SNARE protein, putative (PF3D7_1448600), Plasmodium falciparum

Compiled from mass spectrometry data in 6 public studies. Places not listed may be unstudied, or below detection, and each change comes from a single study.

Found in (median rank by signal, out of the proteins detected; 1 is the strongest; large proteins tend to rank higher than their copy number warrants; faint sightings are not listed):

- cultured cells (Plasmodium falciparum with Homo sapiens); #740 of 2500 (1 study)
- gametocytes; #1000 of 4300 (1 study)
- asexual blood stage (Plasmodium falciparum with Homo sapiens); #1800 of 5900 (1 study)
- cultured cells; #1700 of 3800 (2 studies, 1300 to 2000)
- stage V gametocytes; #1600 of 2300 (1 study)

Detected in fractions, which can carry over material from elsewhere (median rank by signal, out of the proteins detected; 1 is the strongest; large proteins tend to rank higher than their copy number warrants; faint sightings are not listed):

- gametocytes, 25-35% sucrose fraction; #180 of 1600 (1 study)